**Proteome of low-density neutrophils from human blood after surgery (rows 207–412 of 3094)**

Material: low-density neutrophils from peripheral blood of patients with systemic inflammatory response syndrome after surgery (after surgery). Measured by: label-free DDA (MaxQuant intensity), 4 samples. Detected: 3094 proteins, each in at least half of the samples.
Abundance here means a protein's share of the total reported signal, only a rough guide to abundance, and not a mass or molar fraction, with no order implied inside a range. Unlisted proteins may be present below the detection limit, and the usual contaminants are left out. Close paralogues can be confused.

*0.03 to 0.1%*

  ACADVL
  ACLY
  ACO2
  AHCY
  AHNAK
  ALB
  ALDH2
  ALDOC
  ALOX5
  ALOX5AP
  ANP32B
  ANP32E
  AP1B1
  APEX1
  ARHGDIA
  ARHGEF1
  ATP2A3
  ATP6V0A1
  ATP6V1A
  ATRIP
  BASP1
  BST1
  CAND1
  CAPNS1
  CBX3
  CCT2
  CCT3
  CCT5
  CCT6A
  CCT7
  CCT8
  CD63
  CDA
  CHI3L1
  COPA
  COPB1
  CORO7
  CPNE1
  CRISP3
  CS
  CTSC
  CTSD
  CTSS
  CYFIP2
  DARS1
  DBNL
  DDOST
  DEK
  DHX9
  DIAPH1
  DNAJA2
  DNAJC13
  DNM2
  DOCK2
  DPYSL2
  EEF1D
  EEF1G
  EIF5A/EIF5AL1
  ERO1A
  ERP29
  ERP44
  EZR
  FCN1
  FLII
  FLOT1
  FMNL1
  FTL
  GBE1
  GLIPR2
  GLUD1/GLUD2
  GMFG
  GNB2
  GRB2
  GSR
  GYG1
  GYS1
  H1-10
  HADHB
  HCK
  HCLS1
  HDGF
  HLA-A
  HLA-C
  HNRNPA0
  HNRNPF
  HNRNPH1
  HNRNPL
  HNRNPR
  HNRNPUL2
  HP1BP3
  HPRT1
  HSPA4
  HSPA6/HSPA7
  HSPA9
  HYOU1
  IDH1
  ILF3
  KPNB1
  LAMP2
  LMNB2
  LRRFIP1
  LSP1
  MATR3
  MDH1
  MIF
  MTHFD1
  MVP
  MYO18A
  MYO1G
  NAPA
  NAPRT
  NCF2
  NCF4
  NPC2
  NUMA1
  OSTF1
  PA2G4
  PABPC1
  PADI2
  PCBP2
  PEBP1
  PFKL
  PGM2
  PLBD1
  PLCG2
  PLEC
  PLIN3
  PPP1CA
  PPP2R1A
  PRDX3
  PRKCD
  PRKCSH
  PRPF8
  PSMA4
  PSMA6
  PSMA7
  PSME2
  PYCARD
  RAB11B/RAB11A
  RAB1B/RAB1C
  RAB27A
  RAB6A/RAB6B
  RAP1B/RAP1BL
  RCC2
  RETN
  RHOG
  RNPEP
  RPL12
  RPL13
  RPL13A/RPL13AP3
  RPL15
  RPL18
  RPL36
  RPL5
  RPL6
  RPL7A
  RPLP0/RPLP0P6
  RPLP2
  RPN2
  RPS12
  RPS13
  RPS16
  RPS18
  RPS19
  RPS2
  RPS25
  RPS4X
  RPS7
  RPS8
  S100A11
  S100A12
  S100A4
  S100A6
  SAMHD1
  SERPINA1
  SERPINB10
  SET
  SFPQ
  SLC25A5
  SMC1A
  SMC3
  SNRNP200
  SQOR
  SRSF1
  SSB
  STAT3
  STIP1
  STXBP2
  SUN2
  SYK
  SYNCRIP
  SYNE1
  TAGLN2
  TCP1
  TPP1
  TUFM
  TWF2
  UBE2N
  UGGT1
  UQCRC2
  UTRN
  VDAC1
  WARS1
  XPO1
  YWHAQ
  ZYX